## Schizosaccharomyces pombe plb1 Lysophospholipase 1 [P78854]

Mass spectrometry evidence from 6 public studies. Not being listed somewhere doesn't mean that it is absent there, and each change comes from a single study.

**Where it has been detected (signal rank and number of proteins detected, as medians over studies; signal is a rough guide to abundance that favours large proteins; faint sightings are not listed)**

- cultured cells | no. 190 of 1800 (4 studies, 150 to 200)

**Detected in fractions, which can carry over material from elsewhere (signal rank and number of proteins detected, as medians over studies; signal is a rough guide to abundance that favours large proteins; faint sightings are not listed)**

- cultured cells, culture medium | no. 26 of 2800 (1 study)

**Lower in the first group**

- thiamine (6 h, slp1 repression) vs 0 h [fission yeast p41-nmt1:slp1 cells grown in EMM]: 1.6× (n=4)
- phosphate-free medium for 24 h vs before starvation [Schizosaccharomyces pombe whole-cell lysates]: 3.6×
- phosphate starvation for 12 h vs phosphate-replete medium [culture medium of Schizosaccharomyces pombe cells grown in defined synthetic medium for 12 h]: 1.8× (n=3)